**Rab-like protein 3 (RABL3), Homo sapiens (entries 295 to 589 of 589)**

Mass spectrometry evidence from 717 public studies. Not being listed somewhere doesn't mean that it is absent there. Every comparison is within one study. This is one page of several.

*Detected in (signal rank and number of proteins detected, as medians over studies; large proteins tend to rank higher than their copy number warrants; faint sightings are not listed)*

rectal cancer: no. 2500 of 4000 (1 study)
glioma stem cells: no. 3700 of 8500 (2 studies)
MDA-MB-468 cells: no. 3200 of 6200 (4 studies, 2100 to 4200)
adrenal gland: no. 3400 of 6900 (2 studies, 3100 to 3600)
BT-20 cells: no. 3600 of 8100 (1 study)
OCI-Ly1 cells: no. 3600 of 7900 (1 study)
BLM cells: no. 3600 of 7700 (1 study)
left ventricle: no. 3200 of 6100 (2 studies, 3100 to 3200)
MOLT-4 cells: no. 3200 of 6100 (1 study)
skin organoid epidermis: no. 3400 of 7100 (1 study)
neuroblastoma cells: no. 2500 of 3800 (1 study)
perirhinal cortex: no. 2900 of 4900 (1 study)
endothelial colony forming cells: no. 3700 of 8300 (1 study)
metastatic pancreatic ductal adenocarcinoma tumor: no. 3400 of 7000 (1 study)
hematopoietic stem cells: no. 2400 of 3500 (1 study)
peripheral blood AML blasts: no. 3100 of 5500 (1 study)
BJ-5ta cells: no. 3300 of 6400 (1 study)
NCI-H929 cells: no. 3800 of 8500 (1 study)
neutrophils: no. 2900 of 5000 (1 study)
MDA-MB-231 cells: no. 3200 of 5800 (20 studies, middle half 2400 to 3800)
cortical organoids: no. 3100 of 5400 (2 studies, 3000 to 3100)
MOLM-13 cells: no. 3600 of 7600 (2 studies, 3500 to 3700)
A549 cells (Homo sapiens with Influenza B virus): no. 3000 of 5300 (1 study)
MEL202 R625G-DEG cells: no. 3700 of 7900 (1 study)
pericytes (Homo sapiens with Human immunodeficiency virus 1 with Severe acute respiratory syndrome coronavirus 2): no. 3400 of 6500 (1 study)
dermal microvascular endothelial cells: no. 3400 of 6700 (2 studies, 3100 to 3700)
left atrium: no. 3000 of 5300 (1 study)
right atrium: no. 3000 of 5200 (2 studies, 2600 to 3500)
peripheral blood mononuclear cells: no. 3300 of 6300 (3 studies, 2700 to 4400)
Flp-In 293 cells: no. 3700 of 7700 (1 study)
Capan-2 cells: no. 2900 of 4900 (1 study)
LS180 cells: no. 4400 of 11000 (1 study)
interventricular septum: no. 3100 of 5400 (1 study)
PLB-985 cells: no. 3200 of 5900 (1 study)
kidney tubular epithelial cells: no. 4000 of 9200 (1 study)
pericytes (Homo sapiens with Severe acute respiratory syndrome coronavirus 2): no. 3400 of 6500 (1 study)
gastric cancer cell lines: no. 3700 of 7500 (1 study)
entorhinal cortex: no. 2900 of 4800 (1 study)
coronary artery smooth muscle cells: no. 2600 of 3800 (1 study)
BT-549 cells: no. 3600 of 7200 (2 studies, 2900 to 4300)
HL-60 cells: no. 3200 of 5700 (3 studies, 1500 to 3400)
UT-7 cells: no. 3200 of 5900 (1 study)
IMR-90 cells: no. 3700 of 7500 (1 study)
choroid plexus organoids: no. 3400 of 6300 (1 study)
transplanted colon organoids: no. 3500 of 6700 (1 study)
urothelial cells: no. 3700 of 7500 (1 study)
colon goblet cells: no. 3500 of 6800 (1 study)
RKO cells: no. 3700 of 7300 (3 studies, 2600 to 4900)
A375 cells: no. 3400 of 6200 (7 studies, 2300 to 5500)
Mono-Mac-6 cells: no. 3300 of 6000 (1 study)
ovarian tumor: no. 3900 of 8100 (2 studies, 3200 to 4600)
SK-MEL-28 cells: no. 4500 of 11000 (1 study)
esophagus: no. 3300 of 5900 (2 studies, 2600 to 4000)
skin: no. 3000 of 4700 (1 study)
Ewing sarcoma cells: no. 3700 of 7300 (1 study)
osteosarcoma cells: no. 3700 of 7100 (1 study)
embryoid bodies: no. 4300 of 9500 (1 study)
NB4 cells: no. 3400 of 6000 (1 study)
U2OS cells: no. 3900 of 7800 (6 studies, 1400 to 5300)
1321N1 cells: no. 4500 of 11000 (1 study)
cardiac organoids: no. 3500 of 6600 (1 study)
urothelial cells (Homo sapiens with BK polyomavirus): no. 3800 of 7500 (1 study)
NCI-H1568 cells: no. 3700 of 7200 (1 study)
SK-MEL-2 cells: no. 3600 of 6600 (1 study)
iPSC-derived retinal pigment epithelium: no. 3800 of 7600 (1 study)
HFFF-TERT fibroblasts (Homo sapiens with Vaccinia virus): no. 3700 of 6900 (2 studies, 3600 to 3800)
white matter: no. 3700 of 6900 (1 study)
ARPE-19 cells: no. 4000 of 8300 (1 study)
A549 cells (Homo sapiens with Human adenovirus C serotype 5): no. 3300 of 5600 (1 study)
MIA PaCa-2 cells: no. 3600 of 6500 (6 studies, 3000 to 4000)
TIG-3 cells: no. 3600 of 6700 (1 study)
fibroblasts (Homo sapiens with Murine respirovirus): no. 3800 of 7300 (1 study)
MEG-01 cells: no. 3800 of 7300 (2 studies, 3300 to 4300)
cultured breast cell line: no. 3700 of 6900 (1 study)
OCI-AML3 cells: no. 3200 of 5200 (2 studies, 2600 to 3900)
SK-N-SH cells (Homo sapiens with Severe acute respiratory syndrome coronavirus 2): no. 3000 of 4600 (1 study)
SIG-M5 cells: no. 3400 of 5800 (1 study)
cholangiocytes: no. 3900 of 7500 (1 study)
A549-hACE2 cells (Homo sapiens with Severe acute respiratory syndrome coronavirus 2): no. 3700 of 6700 (1 study)
KYSE-270 cells: no. 4100 of 8300 (1 study)
EOL-1 cells: no. 3400 of 5900 (1 study)
U937 cells: no. 3400 of 5800 (5 studies, 2500 to 3500)
T24 cells: no. 3000 of 4400 (4 studies, 120 to 3900)
colon organoids: no. 3900 of 7500 (1 study)
H9 embryonic stem cells: no. 3100 of 4600 (1 study)
SU.86.86 cells: no. 4000 of 7900 (1 study)
DU145 cells: no. 3600 of 6200 (2 studies, 3300 to 3800)
SK-N-BE(2) cells (Homo sapiens with Human alphaherpesvirus 3): no. 3400 of 5600 (1 study)
bile duct: no. 3100 of 4600 (1 study)
enteroids: no. 3600 of 6300 (1 study)
HFFF-TERT fibroblasts: no. 3800 of 6900 (2 studies)
SUM159PT cells: no. 3600 of 6000 (4 studies, 2000 to 3900)
MDA-MB-231-LM2 cells: no. 3400 of 5600 (1 study)
myocardium: no. 3600 of 6000 (1 study)
HFFF2 cells (Homo sapiens with Human betaherpesvirus 5): no. 3800 of 6800 (1 study)
A549-hACE2 cells: no. 3800 of 6700 (1 study)
bone marrow mesenchymal stromal cells: no. 3200 of 4800 (2 studies, 2400 to 4000)
HPAC cells: no. 3600 of 6100 (1 study)
JeKo-1 cells: no. 3400 of 5500 (1 study)
HAP1 cells: no. 3900 of 7100 (9 studies, middle half 2800 to 4400)
143B cells: no. 3100 of 4500 (1 study)
CD4+CCR6+ T cells: no. 3300 of 5000 (1 study)
H4 cells: no. 3300 of 5100 (1 study)
valve interstitial cells: no. 4000 of 7600 (1 study)
HaCaT cells (Homo sapiens with Human alphaherpesvirus 1): no. 3600 of 5800 (1 study)
prostate cancer organoids: no. 3900 of 7100 (1 study)
RS4;11 cells: no. 3600 of 5800 (1 study)
myotubes: no. 3300 of 4800 (1 study)
placenta barrier model: no. 3900 of 7000 (1 study)
fibroblasts (Homo sapiens with human cytomegalovirus): no. 3800 of 6600 (1 study)
KG-1a cells: no. 3600 of 6000 (1 study)
high-grade glioma: no. 3200 of 4600 (1 study)
liver spheroids: no. 3600 of 5900 (1 study)
HaCaT cells: no. 4300 of 8400 (3 studies, 3800 to 5500)
iPSC-derived neurons: no. 4100 of 7500 (4 studies, 670 to 4400)
A549-ACE2 cells (Homo sapiens with Severe acute respiratory syndrome-related coronavirus): no. 3300 of 4800 (1 study)
BT-474 cells: no. 4200 of 7700 (2 studies, 3700 to 4700)
SW620 cells: no. 4000 of 6800 (3 studies, 900 to 4000)
craniopharyngioma: no. 3500 of 5300 (1 study)
tumor: no. 3800 of 6200 (1 study)
LNCaP AI cells: no. 4000 of 6700 (1 study)
PSN1 cells: no. 4600 of 8900 (1 study)
HFFF2 cells: no. 4000 of 6700 (1 study)
luminal progenitor cells: no. 3700 of 5800 (1 study)
VCaP cells: no. 3800 of 6300 (2 studies, 3200 to 4400)
HT-1080 cells: no. 4000 of 6600 (2 studies, 3000 to 4900)
PNT1A cells: no. 3600 of 5300 (1 study)
WM239A cells: no. 4200 of 7200 (1 study)
foreskin fibroblasts: no. 4200 of 7200 (1 study)
Ishikawa cells: no. 4100 of 6800 (1 study)
RCC4 cells: no. 3900 of 6300 (1 study)
SD-1 cells: no. 3700 of 5700 (1 study)
memory T cells: no. 3700 of 5500 (1 study)
VL-17A cells: no. 3900 of 6100 (1 study)
KM12 cells: no. 4100 of 6700 (1 study)
JJN-3 cells: no. 4600 of 8400 (1 study)
intestinal epithelial cell monolayers: no. 3700 of 5500 (1 study)
OV81.2 cells: no. 4200 of 7200 (1 study)
AsPC-1 cells: no. 4100 of 6700 (1 study)
A549-ACE2 cells (Homo sapiens with Severe acute respiratory syndrome coronavirus 2): no. 3700 of 5500 (2 studies, 3200 to 4200)
SW1990 cells: no. 4200 of 7000 (1 study)
OCI-AML5 cells: no. 3800 of 5900 (1 study)
SK-BR-3 cells: no. 3800 of 5600 (1 study)
umbilical vein endothelial cells: no. 4000 of 6200 (2 studies, 3600 to 4500)
naive T cells: no. 3800 of 5400 (1 study)
KG-1 cells: no. 4000 of 6000 (1 study)
cultured cancer cells: no. 4700 of 8300 (1 study)
liver sinusoidal endothelial cells: no. 4200 of 6800 (1 study)
Panc 10.05 cells: no. 3800 of 5500 (1 study)
A549-ACE2 cells: no. 4100 of 6300 (1 study)
HCT116 cells: no. 4200 of 6700 (16 studies, middle half 3400 to 4500)
jejunal enteroids: no. 4200 of 6700 (1 study)
giant cell tumor of bone cells: no. 4400 of 7000 (1 study)
synovial fibroblasts: no. 4000 of 6000 (1 study)
cervical squamous cell carcinoma cells: no. 4200 of 6300 (1 study)
ML-2 cells: no. 4000 of 5800 (1 study)
HT-29 cells: no. 4600 of 7500 (5 studies, 630 to 4800)
iPSC-derived myoblasts: no. 4000 of 5700 (1 study)
LS1034 cells: no. 4700 of 7900 (1 study)
HFFF-TERT fibroblasts (Homo sapiens with human cytomegalovirus): no. 4500 of 7300 (1 study)
OCI-AML2 cells: no. 4200 of 6100 (1 study)
hepatic stellate cells: no. 4400 of 6400 (1 study)
ovarian clear cell carcinoma cells: no. 4300 of 6100 (1 study)
TT cells: no. 4900 of 8100 (1 study)
RC-K8 cells: no. 4800 of 7800 (1 study)
EA.hy926 cells: no. 4900 of 7900 (2 studies, 3900 to 5900)
1BR3-hTERT cells: no. 4700 of 7400 (1 study)
renal proximal tubular epithelial cells (Homo sapiens with BK polyomavirus): no. 4800 of 7500 (1 study)
organotypic epidermis: no. 4500 of 6700 (1 study)
KBM-7 cells: no. 4800 of 7500 (1 study)
renal proximal tubular epithelial cells: no. 4800 of 7500 (1 study)
THP-1 macrophages (Homo sapiens with Vaccinia virus): no. 4800 of 7200 (1 study)
GAMG cells: no. 4900 of 7400 (1 study)
mammary xenograft tumor (Homo sapiens with Mus musculus): no. 5200 of 8100 (1 study)
LM2 cells: no. 5000 of 7400 (1 study)
lentoid bodies: no. 5900 of 8700 (1 study)

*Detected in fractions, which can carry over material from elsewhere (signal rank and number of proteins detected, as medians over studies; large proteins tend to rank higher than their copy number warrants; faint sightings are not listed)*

HEK293T cells, SEC61b-positive ER membrane vesicles: no. 180 of 1700 (1 study)
retina, RIPA buffer extract: no. 460 of 4600 (1 study)
HEK293 cells, polysome fractions 9-10: no. 410 of 2900 (1 study)
retina, lysis buffer extract: no. 540 of 4400 (1 study)
blood plasma, extracellular vesicles: no. 430 of 2700 (2 studies, 220 to 640)
HEK293T cells, REEP5-positive ER membrane vesicles: no. 640 of 3700 (1 study)
K562 cells, mitochondria insoluble fraction: no. 560 of 2700 (1 study)
HEK293 cells, mitochondria: no. 920 of 7000 (2 studies, 830 to 1000)
engineered vascular tissue, ECM-enriched extract (guanidine): no. 1100 of 7800 (1 study)
brain microvascular endothelial cells, extracellular vesicles: no. 700 of 2900 (1 study)
AMO-1 cells, cell surface: no. 790 of 3300 (1 study)
foreskin fibroblasts, cytoplasm: no. 1100 of 5900 (1 study)
HEK293 cells, nucleoplasm: no. 860 of 3400 (1 study)
foreskin fibroblasts, nucleus: no. 1100 of 4500 (1 study)
MDA-MB-231 cells, membranes: no. 1100 of 4300 (1 study)
glioblastoma cells, mitochondria-associated membranes: no. 1400 of 7500 (1 study)
NGP cells, plasma membrane: no. 1200 of 5500 (1 study)
HEK293T cells, microsomes: no. 1300 of 5600 (1 study)
SK-N-BE(2)-C cells, plasma membrane: no. 1200 of 4900 (1 study)
engineered vascular tissue, soluble extract: no. 2100 of 8100 (1 study)
A549 cells, early endosomes (Homo sapiens with Influenza A virus): no. 2000 of 7400 (1 study)

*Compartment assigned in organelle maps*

endoplasmic reticulum: Flp-In 293 cells, MRC-5 cells, fibroblasts, THP-1 cells, iNeurons

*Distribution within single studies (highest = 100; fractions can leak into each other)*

prostate cancer cell lines 100, autonomic ganglia cancer cell lines 84, esophagus cancer cell lines 83, endometrium cancer cell lines 82, down to pleura cancer cell lines 43
SET-2 cells 100, MM1 cells 87, PL-21 cells 82, SKM-1 cells 82, down to OCI-AML2 cells 33
SK-MEL-3 cells 100, RPMI-7951 cells 79, SH-4 cells 75, A375 cells 62, down to SK-MEL-1 cells 42
COR-L24 cells 100, SU.86.86 cells 60, KYSE-270 cells 60, TT cells 36
SNU-387 cells 100, Hep3B cells 94, SNU-182 cells 86, HuH-1 cells 77, down to HLF cells 24
MCF7 cells 100, NCI-H1975 cells 20, K562 cells 17, A431 cells 17, down to NCI-H2030 cells 6
SNU-387 cells 100, Hep3B cells 95, PH5CH-LTm cells 93, SNU-182 cells 87, down to HLF cells 24
fractions of HEK293T cells: REEP5-positive ER membrane vesicles 100, microsomes 16, whole 7
fractions of HEK293T cells: SEC61b-positive ER membrane vesicles 100, microsomes 17, whole 7
fractions of MDA-MB-231 cells: large extracellular vesicles 100, small extracellular vesicles 98, blebbisomes 52, motile vesicles 30

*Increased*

22Rv1 prostate cancer cells vs benign RWPE-1 cells, both in MEM [human 22Rv1 prostate cancer cells vs human RWPE-1 benign prostate epithelial cells]: 2.4× (n=3)
cortical organoids (IDMA medium) vs undifferentiated iPSCs [10-week cortical organoids differentiated from human induced pluripotent stem cells vs human induced pluripotent stem cells (UCLiOO017-A-1 line)]: 1.5× (n=3)
Barrett's esophagus vs normal esophagus [esophageal biopsies from humans]: 1.5× (n=5)
MLN4924 vs DMSO in complete medium [human HEK293T cells]: 1.7× (n=4)
Torin2 (24 h) vs DMSO [human HMC3 microglial cells]: 1.7× (n=3)
FAM134A/B/C, TEX264 and CCPG1 quintuple knockout vs wild type [day-12 induced neurons derived from human H9 embryonic stem cells]: 1.5× (n=3)
ATG12 knockout vs wild type [day-12 induced neurons derived from human H9 embryonic stem cells]: 1.5× (n=3)
JC polyomavirus infection (day 14) vs mock infection [small extracellular vesicles from the supernatant of human iPSC-derived astrocytes]: 1.7× (n=4)
JC polyomavirus infection (day 21) vs mock infection [small extracellular vesicles from the supernatant of human iPSC-derived astrocytes]: 2.2× (n=4)
JC polyomavirus infection (day 28) vs mock infection [small extracellular vesicles from the supernatant of human iPSC-derived astrocytes]: 2.6× (n=4)
day 5 vs day 0 of doxycycline-induced NGN3 differentiation [human NGN3-inducible iPSC-derived neurons (NGN3m line) differentiated in culture]: 1.9× (n=3)
day 5 vs day 3 of doxycycline-induced NGN3 differentiation [human NGN3-inducible iPSC-derived neurons (NGN3m line) differentiated in culture]: 2.6× (n=3)
day 7 of differentiation vs day 0 iPSCs [human Ff-I01 iPSCs differentiated into hepatocyte-like cells in 2D culture]: 1.7× (n=3)
day 9 of differentiation vs day 0 iPSCs [human Ff-I01 iPSCs differentiated into hepatocyte-like cells in 2D culture]: 1.4× (n=3)
day 11 of differentiation vs day 0 iPSCs [human Ff-I01 iPSCs differentiated into hepatocyte-like cells in 2D culture]: 1.5× (n=3)
day 13 of differentiation vs day 0 iPSCs [human Ff-I01 iPSCs differentiated into hepatocyte-like cells in 2D culture]: 1.9× (n=3); this study has 2 more such comparisons
apical-out suspension culture vs Matrigel culture, both in differentiation medium for 6 days [human jejunal enteroids derived from adult stem cells]: 4.3× (n=4)
ATP6V1E1 knockdown vs non-targeting control [lysosomes isolated by Lyso-IP from human K562 CRISPRi cells (total lysosomal extract)]: 1.4× (n=3)
LNCaP prostate cancer cells vs benign RWPE-1 cells, both in MEM [human LNCaP prostate cancer cells vs human RWPE-1 benign prostate epithelial cells]: 1.7× (n=3)
10 nM R1881 vs ethanol vehicle [human LNCaP cells grown in charcoal-stripped serum medium]: 1.6× (n=3)
day 15 of differentiation vs day 0, wild type [human LUHMES cells differentiated towards neurons in culture]: 2.3× (n=3)
TGF-β1 (10 days) vs untreated [human MCF10A cells]: 1.3× (n=2)
co-culture with neural progenitor cells vs spheroids alone [human MCF-7 breast cancer cells FACS-sorted from 3D spheroids]: 2.4× (n=4)
long-term estrogen-deprived (LTED) vs parental, both serum-starved and unstimulated [human MCF7 breast cancer cells]: 1.7× (n=3)
long-term estrogen deprivation vs parental regular medium [human MCF7 breast cancer cells]: 1.6× (n=3)
palbociclib (7 days) vs DMSO, serum-free medium for the last 24 h [human MDA-MB-231 breast cancer cells]: 1.3× (n=3)
CPYPP (10 µM, 24 h) vs untreated [human MDA-MB-435 cells]: 1.8× (n=2)
IGF1 supplementation vs none, day 3 of differentiation [primary human myotubes differentiated in culture from skeletal muscle myoblasts in serum-free medium]: 1.6× (n=4)
day 10 vs day 1 of differentiation, without IGF1 [primary human myotubes differentiated in culture from skeletal muscle myoblasts in serum-free medium]: 1.7× (n=4)
doxycycline-induced CDS2 knockout vs DMSO vehicle [human OMM2.5 uveal melanoma cells expressing Cas9 with a doxycycline-inducible CDS2 sgRNA]: 1.3× (n=3)
long-term zinc treatment vs untreated [human PC-3 prostate cancer cells]: 1.8× (n=3)
PC3 prostate cancer cells vs benign RWPE-1 cells, both in MEM [human PC3 prostate cancer cells vs human RWPE-1 benign prostate epithelial cells]: 2.4× (n=3)
day 8 vs day 0 of neuronal induction, 2D culture [human ReNcell neural stem cells differentiated into neurons]: 1.6× (n=2)
day 18 vs day 0 of neuronal induction, 2D culture [human ReNcell neural stem cells differentiated into neurons]: 1.7× (n=2)
day 8 vs day 0 of neuronal induction, 3D culture [human ReNcell neural stem cells differentiated into neurons]: 1.8× (n=2)
day 18 vs day 0 of neuronal induction, 3D culture [human ReNcell neural stem cells differentiated into neurons]: 2.1× (n=2)
differentiation for 10 days vs undifferentiated, wild type [human SH-SY5Y neuroblastoma cells]: 1.7× (n=3)
PMA-differentiated M0 macrophages vs undifferentiated THP-1 monocytes [PMA-differentiated human THP-1 macrophages vs human THP-1 cells]: 1.5× (n=3)

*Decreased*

6 h after induction vs uninduced, both DMSO vehicle [chromatin fraction of human BLaER1 cells]: quantified only in 0 h DMSO (n=3)
24 h after induction vs uninduced, both DMSO vehicle [chromatin fraction of human BLaER1 cells]: quantified only in 0 h DMSO (n=3)
paraquat (100 µM, 24 h) vs untreated [primary human brain microvascular endothelial cells]: 3.3× (n=3)
conversion into adipocyte-like cells vs non-converted fibroblasts [normal human dermal fibroblasts cultured in vitro]: 2× (n=6)
AAV5 triple transfection (72 h) vs mock transfection [human FreeStyle 293-F (HEK293) suspension cells]: 1.7× (n=3)
severe alcohol-related hepatitis vs healthy liver [RIPA-insoluble protein fraction of human liver tissue]: 2.5× (n=11)
etoposide-resistant WERI-ETOR vs parental WERI-RB1 [human WERI-RB1 retinoblastoma cells]: 1.7× (n=5)

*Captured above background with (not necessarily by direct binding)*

HA-SARS-CoV-2 NSP6 pull-down vs control pull-down [anti-HA pull-downs from human A549 cells expressing HA-tagged viral proteins]: quantified only in SARS2 NSP6 (n=4)
full-length MKLP2-GFP pull-down vs GFP alone [GFP pull-downs from human cells]: quantified only in MKLP2 full-length (n=3)
TurboID-KCNK3 pull-down vs YFP or empty-vector control [streptavidin pull-downs of biotinylated proteins from human cells expressing TurboID constructs]: 2.6× (n=4)
TXNDC15-GFP pull-down vs control IP [GFP pull-downs from human cultured epithelial cells]: 17× (n=2)
wild-type Sec61b pull-down vs control pull-down [Sec61b pull-downs from human HEK293 cells]: quantified only in Sec61b WT (n=2)
wild-type Sec61b pull-down with ER stress-inducing drug vs control pull-down [Sec61b pull-downs from human HEK293 cells]: quantified only in Sec61b WT + drug (n=2)
Kir2.1 Δ314-315 mutant BioID vs transmembrane control BioID [BirA*-FLAG bait BioID streptavidin pull-downs from human Flp-In T-REx 293 cells]: 4× (n=3)
GFP-METTL9 pull-down vs GFP alone [GFP-Trap pull-downs from human HEK-293 T-REx Flp-In cells]: 6.8× (n=3)
wild-type iRhom2-3xHA pull-down vs GFP control [anti-HA immunoprecipitates from human HEK293 cells stably expressing GFP or HA-tagged mouse iRhom2]: quantified only in wild-type iRhom2 (n=3)
SLC6A8 wild-type pull-down vs GFP alone [Strep-Tactin pull-downs from human HEK293 Jump-In cells expressing Strep-HA tagged bait]: quantified only in SLC6A8 WT (n=2)
SLC4A2 pull-down vs GFP alone [StrepTactin pull-downs from doxycycline-induced human HEK 293 cells overexpressing a Strep-HA-tagged bait]: quantified only in SLC4A2 (n=2)
SLC4A4 pull-down vs GFP alone [StrepTactin pull-downs from doxycycline-induced human HEK 293 cells overexpressing a Strep-HA-tagged bait]: quantified only in SLC4A4 (n=2)
TwinStrep-AMPK alpha1 pull-down vs vector control pull-down [Strep affinity pull-downs from human HEK293T cells]: quantified only in AMPK alpha1 bait (n=3)
FLAG-GABARAPL1 pull-down vs control [anti-FLAG pull-downs from human HEK293T cells]: quantified only in GABARAPL1 WT (n=2)
PLD3-FLAG pull-down vs untagged PLD3 control [anti-FLAG pull-downs from human HEK293T cells co-expressing PLD3 and FICD]: 18× (n=3)
FICD-FLAG pull-down vs untagged FICD control [anti-FLAG pull-downs from human HEK293T cells co-expressing FICD and PLD3]: 2.8× (n=3)
IRE1α-TurboID vs V5-TurboID control, both with tunicamycin [streptavidin pull-downs of biotinylated proteins from human HMC-1.2 mast cell leukemia cells expressing IRE1α-TurboID vs streptavidin pull-downs of biotinylated proteins from human HMC-1.2 mast cell leukemia cells expressing V5-TurboID]: quantified only in IRE1a TM (n=3)
IRE1β-TurboID vs V5-TurboID control, both with tunicamycin [streptavidin pull-downs of biotinylated proteins from human HMC-1.2 mast cell leukemia cells expressing IRE1β-TurboID vs streptavidin pull-downs of biotinylated proteins from human HMC-1.2 mast cell leukemia cells expressing V5-TurboID]: quantified only in IRE1b TM (n=3)
His-VHHp62 pull-down vs beads without VHHp62 [anti-His magnetic bead pull-downs from lysates of human Huh7 cells]: quantified only in WT VHHp62 (n=3)
APH1A-miniTurbo pull-down vs GFP-miniTurbo, both DMSO [streptavidin pull-downs of miniTurbo proximity labelling in human KBM7 cells]: 5.5× (n=3)
NEK5-BioID pull-down vs empty-vector BioID [streptavidin pull-downs of biotinylated proteins from human MCF-10A breast epithelial cells stably expressing BioID fusions]: quantified only in NEK5-BioID (n=3)
MCAM-BirA*-HA pull-down vs Lyn11-BirA*-HA pull-down [BioID streptavidin pull-downs from human melanoma cells]: 3.5× (n=3)
IFNAR1-TurboID vs Lyn11-GFP-TurboID, both with IFN-α2 for 60 min [streptavidin pull-downs of biotinylated proteins from human MRC-5/hTERT lung fibroblasts expressing TurboID fusions]: quantified only in IFNAR1 60 min (n=3)
StcE E447D pull-down vs unenriched lysate [StcE E447D mucin pull-downs from human OVCAR-3 ovarian cancer cell lysate vs human OVCAR-3 ovarian cancer cell lysate]: 11× (n=3)
anti-KMT9α pull-down vs rabbit IgG [anti-rabbit IgG and antibody pull-downs from human PC-3M prostate cancer cells]: quantified only in KMT9α IP (n=3)
NS2A BioID vs negative control [BioID proximity-labelled proteins from human T-REx HEK293 cells]: 7.7× (n=3)
NS2B BioID vs negative control [BioID proximity-labelled proteins from human T-REx HEK293 cells]: 8× (n=4)
NS4A BioID vs negative control [BioID proximity-labelled proteins from human T-REx HEK293 cells]: 49× (n=4)
NS4B BioID vs negative control [BioID proximity-labelled proteins from human T-REx HEK293 cells]: 23× (n=4)
Cav-1 pull-down vs IgG isotype control pull-down [anti-Cav-1 pull-downs from human XG-21 myeloma cells vs anti-IgG isotype control pull-downs from human XG-21 myeloma cells]: quantified only in Cav-1 IP (n=5)

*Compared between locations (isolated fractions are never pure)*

membrane/organelle fraction vs cytosol, resting cells [Homo sapiens CD4+ T cells]: 5.6× higher (n=3)
isolated cerebral vessels vs bulk cortical tissue [cortical brain tissue of healthy adult humans]: 4.5× higher (n=4)
nuclear fraction vs cytoplasmic fraction [Homo sapiens HEK293F cells]: 1.9× higher (n=4)
microsomes vs cell lysate [human HEK293T cells expressing cleavable epitope-tagged REEP5]: 2.2× higher (n=3)
microsomes vs cell lysate [human HEK293T cells expressing cleavable epitope-tagged SEC61b]: 2.2× higher (n=3)
HLE cells vs PH5CH hepatocytes [Homo sapiens]: 2.8× lower (n=3)
MoVes vs small EVs [extracellular vesicles from human MDA-MB-231 breast cancer cells]: 2.8× lower (n=3)
ductal organoids vs exocrine tissue [Homo sapiens]: 3.3× lower (n=2)

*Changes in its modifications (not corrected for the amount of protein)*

K195 acetylation (Q5HYI8): MS-275 (3 µM, 24 h) vs untreated [human HAP1 cells]: 1.3× lower (n=3)
S110 phosphorylation (Q5HYI8): USP7 inhibitor (2 h) vs untreated [human retinal pigment epithelial cells]: 1.9× higher (n=3)
S110 phosphorylation (Q5HYI8): USP7 inhibitor (4 h) vs untreated [human retinal pigment epithelial cells]: 2.3× higher (n=2)
S110 phosphorylation (Q5HYI8): okadaic acid vs untreated [human retinal pigment epithelial cells]: 1.4× lower (n=3)